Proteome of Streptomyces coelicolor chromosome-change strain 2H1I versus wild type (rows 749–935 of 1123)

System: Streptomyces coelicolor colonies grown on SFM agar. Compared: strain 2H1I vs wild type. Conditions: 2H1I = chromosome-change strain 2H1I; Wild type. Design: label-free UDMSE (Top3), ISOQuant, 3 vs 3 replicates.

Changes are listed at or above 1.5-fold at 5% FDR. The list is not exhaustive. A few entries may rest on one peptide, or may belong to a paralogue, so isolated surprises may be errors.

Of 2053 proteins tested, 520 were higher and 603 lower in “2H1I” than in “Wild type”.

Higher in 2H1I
gene_or_accession,description,factor,replicates_agreeing
SCO0310,TetR-family transcriptional regulator,2-fold,3/3
SCO2444,Fatty acid synthase,2-fold,3/3
SCO1201,Reductase,2-fold,3/3
SCO2789,,2-fold,3/3
SCO3918,Nudix hydrolase domain-containing protein,2-fold,3/3
SCO1296,DUF885 domain-containing protein,2-fold,3/3
SCO2736,,2-fold,3/3
mqnD,"1,4-dihydroxy-6-naphtoate synthase",2-fold,3/3
SCO5901,Uncharacterized RNA methyltransferase SCO5901,2-fold,3/3
SCO5999,,2-fold,3/3
mdh,Malate dehydrogenase,2-fold,3/3
SCO0763,Oxidoreductase,2-fold,3/3
SCO2267,Probable heme oxygenase,2-fold,3/3
SCO0546,,2-fold,3/3
glmS,Glutamine--fructose-6-phosphate aminotransferase [isomerizing],2-fold,3/3
SCO3816,,2-fold,3/3
SCO5510,Dehydrogenase,2-fold,3/3
SCO1397,EAL domain-containing protein,2-fold,3/3
valS,Valine--tRNA ligase,2-fold,3/3
SCO5398,VOC domain-containing protein,2-fold,3/3
SCO5185,Peptidase,1.9-fold,3/3
add1,Adenosine deaminase 1,1.9-fold,3/3
dxr,1-deoxy-D-xylulose 5-phosphate reductoisomerase,1.9-fold,3/3
SCO1924,SUF system FeS cluster assembly SufBD core domain-containing protein,1.9-fold,3/3
SCO1569,Oxidoreductase,1.9-fold,3/3
proA,Gamma-glutamyl phosphate reductase,1.9-fold,3/3
SCO3647,DUF3151 domain-containing protein,1.9-fold,3/3
SCO6041,Coproporphyrinogen III oxidase,1.9-fold,3/3
glpF,Probable glycerol uptake facilitator protein,1.9-fold,3/3
rpsR1,Small ribosomal subunit protein bS18A,1.9-fold,3/3
SCO2999,Uncharacterized protein,1.9-fold,3/3
SCO1335,Oxidoreductase,1.9-fold,3/3
gpmA,"2,3-bisphosphoglycerate-dependent phosphoglycerate mutase",1.9-fold,3/3
SCO1521,Probable transcriptional regulatory protein SCO1521,1.9-fold,3/3
ligA1,DNA ligase 1,1.9-fold,3/3
SCO5381,Corrinoid adenosyltransferase,1.9-fold,3/3
SCO2590,Glycosyltransferase,1.9-fold,3/3
SCO3340,Methyltransferase type 11 domain-containing protein,1.9-fold,3/3
SCO2013,Transcriptional regulatory protein PdtaR,1.9-fold,3/3
SCO4955,ATP/GTP-binding protein,1.8-fold,3/3
SCO3978,Oxidoreductase,1.8-fold,2/2
SCO2105,Transcriptional regulatory protein,1.8-fold,3/3
actII-3,Putative membrane protein ActII-3,1.8-fold,3/3
SCO2161,Core domain-containing protein,1.8-fold,3/3
SCO1824,,1.8-fold,3/3
actII-2,Probable actinorhodin transporter,1.8-fold,3/3
SCO3420,Aldehyde dehydrogenase,1.8-fold,3/3
SCO6278,Integral membrane transport protein,1.8-fold,3/3
SCO2373,,1.8-fold,3/3
SCO4926,,1.8-fold,3/3
SCO1346,,1.8-fold,3/3
SCO2695,Sulfatase-modifying factor enzyme-like domain-containing protein,1.8-fold,3/3
SCO1989,Probable proline iminopeptidase,1.8-fold,3/3
SCO4989,Glycerol operon regulatory protein,1.8-fold,3/3
rbfA,Ribosome-binding factor A,1.8-fold,3/3
SCO0357,Probable GntR-family regulator (Putative secreted protein),1.8-fold,3/3
SCO2015,Nucleotidase,1.8-fold,3/3
SCO4509,WXG100 family type VII secretion target,1.8-fold,3/3
SCO2280,TetR-family transcriptional regulator,1.8-fold,3/3
SCO5300,DUF3291 domain-containing protein,1.8-fold,3/3
SCO1838,Enoyl-CoA hydratase/isomerase,1.8-fold,3/3
SCO6098,,1.8-fold,3/3
SCO1304,CoA-binding domain-containing protein,1.8-fold,3/3
SCO4118,TetR-family transcriptional regulator,1.8-fold,3/3
SCO1654,Two-component response regulator,1.8-fold,3/3
SCO5354,,1.8-fold,3/3
SCO3197,1-phosphofructokinase,1.8-fold,3/3
SCO3247,Acyl CoA oxidase,1.8-fold,3/3
SCO3756,Two component system response regulator,1.8-fold,3/3
SCO2196,Integral membrane protein,1.8-fold,3/3
SCO2931,ABC-type quaternary amine transporter,1.8-fold,3/3
SCO4086,,1.8-fold,3/3
SCO1798,ABC transporter ATP-binding subunit,1.8-fold,3/3
SCO6661,,1.8-fold,3/3
SCO4633,NAD(P)-binding domain-containing protein,1.7-fold,3/3
SCO2920,Secreted protease,1.7-fold,3/3
SCO0797,Integral membrane protein,1.7-fold,3/3
SCO5420,Cholesterol esterase,1.7-fold,3/3
SCO2116,N-acetylmuramoyl-L-alanine amidase,1.7-fold,3/3
SCO2025,,1.7-fold,3/3
SCO6517,UvrABC system protein A,1.7-fold,3/3
SCO5728,Secreted protein,1.7-fold,3/3
guaA,GMP synthase [glutamine-hydrolyzing],1.7-fold,3/3
SCO1198,Acyl-CoA dehydrogenase,1.7-fold,3/3
SCO1477,,1.7-fold,3/3
SCO4417,Acetyltransferase,1.7-fold,3/3
uvrB,UvrABC system protein B,1.7-fold,3/3
SCO5135,,1.7-fold,3/3
SCO2262,Oxidoreductase,1.7-fold,3/3
trpS2,Tryptophan--tRNA ligase 2,1.7-fold,3/3
disA,DNA integrity scanning protein DisA,1.7-fold,3/3
SCO3835,Dehydrogenase,1.7-fold,3/3
SCO3052,UDP-glucose 6-dehydrogenase,1.7-fold,3/3

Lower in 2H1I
gene_or_accession,protein_name,factor,replicates_agreeing
SCO7098,Uncharacterized protein,2.3-fold,3/3
SCO0726,Oxidoreductase,2.3-fold,3/3
SCO3193,P1 family peptidase,2.3-fold,3/3
SCO0584,Cytochrome P450,2.3-fold,3/3
SCO3638,Two-component system regulator,2.3-fold,3/3
SCO6218,Phosphatase,2.3-fold,3/3
SCO0494,Iron-siderophore binding lipoprotein,2.2-fold,3/3
SCO3485,LacI-family transcriptional regulator,2.2-fold,3/3
SCO2390,,2.2-fold,3/3
nuoI1,NADH-quinone oxidoreductase subunit I 1,2.2-fold,3/3
SCO2666,Serine/threonine-protein kinase PknG,2.2-fold,3/3
SCO3086,Lipoprotein,2.2-fold,3/3
SCO4258,Hydrolytic protein,2.2-fold,3/3
SCO2237,Lyase,2.2-fold,2/2
SCO6622,ATP/GTP binding protein,2.2-fold,3/3
SCO1767,DNA hydrolase,2.2-fold,3/3
SCO4411,Calcium binding protein,2.2-fold,3/3
ispG2,4-hydroxy-3-methylbut-2-en-1-yl diphosphate synthase (flavodoxin) 2,2.2-fold,3/3
ectD,Ectoine dioxygenase,2.2-fold,3/3
SCO5590,Uncharacterized protein,2.2-fold,3/3
SCO3871,Decarboxylase,2.2-fold,3/3
SCO4636,UPF0336 protein SCO4636,2.1-fold,3/3
SCO7466,,2.1-fold,2/2
gcvT,Aminomethyltransferase,2.1-fold,3/3
SCO3617,DUF5063 domain-containing protein,2.1-fold,3/3
SCO0775,Nitroreductase family deazaflavin-dependent oxidoreductase,2.1-fold,3/3
SCO5243,,2.1-fold,3/3
SCO4628,Uncharacterized HTH-type transcriptional regulator SCO4628,2.1-fold,3/3
SCO5408,AIM24 family protein,2.1-fold,3/3
SCO2012,Branched chain amino acid transport ATP-binding protein,2.1-fold,3/3
SCO1453,Luciferase-like domain-containing protein,2.1-fold,3/3
SCO1153,Acyl-CoA thioesterase 2,2.1-fold,3/3
SCO3951,Luciferase-like domain-containing protein,2.1-fold,3/3
SCO2140,Transcriptional regulator,2.1-fold,3/3
SCO5261,Malate oxidoreductase,2.1-fold,3/3
SCO0378,Conserved secreted protein,2.1-fold,3/3
pglY,ATPase PglY,2.1-fold,3/3
ddl,D-alanine--D-alanine ligase,2.1-fold,3/3
SCO1773,Alanine dehydrogenase,2.1-fold,3/3
SCO6169,Regulatory protein,2.1-fold,3/3
SCO4136,Metal-sensitive transcriptional regulator,2.1-fold,3/3
SCO3196,Fructose-specific permease,2-fold,3/3
SCO1085,Acyltransferase,2-fold,3/3
SCO3844,Secreted protein,2-fold,3/3
SCO1777,Trehalase,2-fold,3/3
SCO5549,Hydrolase,2-fold,3/3
SCO1565,glycerophosphodiester phosphodiesterase,2-fold,3/3
SCO2792,,2-fold,3/3
SCO0396,DUF4910 domain-containing protein,2-fold,3/3
SCO1775,Nudix hydrolase domain-containing protein,2-fold,3/3
SCO3146,Secreted protein,2-fold,3/3
SCO5774,,2-fold,3/3
SCO5396,Cellulose-binding protein,2-fold,3/3
SCO3941,Serine/threonineprotein kinase,2-fold,3/3
SCO2365,Tellurium resistance,2-fold,3/3
SCO2663,Secreted protein,2-fold,3/3
SCO4058,ATPase,2-fold,3/3
rsmA,Ribosomal RNA small subunit methyltransferase A,2-fold,3/3
SCO1261,Transcriptional regulatory protein,2-fold,2/2
SCO5142,Secreted protein,2-fold,3/3
SCO3452,Arsenite methyltransferase,1.9-fold,3/3
SCO2190,TIGR01777 family protein,1.9-fold,3/3
SCO3887,Partitioning or sporulation protein,1.9-fold,3/3
SCO1960,Hydrolase,1.9-fold,3/3
SCO2371,,1.9-fold,3/3
SCO1038,Glyoxalase-like domain-containing protein,1.9-fold,2/2
SCO4114,Sporulation associated protein,1.9-fold,3/3
SCO3322,Membrane protein,1.9-fold,3/3
dasR,HTH-type transcriptional repressor DasR,1.9-fold,3/3
SCO1698,MaoC-like domain-containing protein,1.9-fold,3/3
SCO6978,Carbohydrate kinase,1.9-fold,3/3
SCO1507,Integral membrane protein,1.9-fold,3/3
murE,"UDP-N-acetylmuramoyl-L-alanyl-D-glutamate--2,6-diaminopimelate ligase",1.9-fold,3/3
SCO2726,,1.9-fold,3/3
rex,Redox-sensing transcriptional repressor Rex,1.9-fold,3/3
SCO2370,DUF3052 domain-containing protein,1.9-fold,3/3
ackA,Acetate kinase,1.9-fold,3/3
nuoC,NADH-quinone oxidoreductase subunit C,1.9-fold,3/3
SCO3291,Regulatory protein,1.9-fold,3/3
SCO2011,Branched chain amino acid transport ATP-binding protein,1.9-fold,3/3
SCO2339,FHA domain-containing protein,1.9-fold,3/3
coaE,Dephospho-CoA kinase,1.9-fold,3/3
glgB1,"1,4-alpha-glucan branching enzyme GlgB 1",1.9-fold,3/3
SCO6068,,1.9-fold,3/3
miaB,tRNA-2-methylthio-N(6)-dimethylallyladenosine synthase,1.9-fold,3/3
SCO4190,GntR-family transcriptional regulator,1.9-fold,3/3
SCO2088,,1.9-fold,3/3
uppS1,Isoprenyl transferase 1,1.9-fold,3/3
rsbV,Anti-sigma-B factor antagonist,1.8-fold,3/3
SCO1933,Uncharacterized protein,1.8-fold,3/3
SCO1806,ABC transporter ATP-binding protein,1.8-fold,3/3
SCO6312,,1.8-fold,3/3
SCO1339,Tetracyclin repressor-like C-terminal group 31 domain-containing protein,1.8-fold,3/3
SCO4871,TetR-family transcriptional regulator,1.8-fold,3/3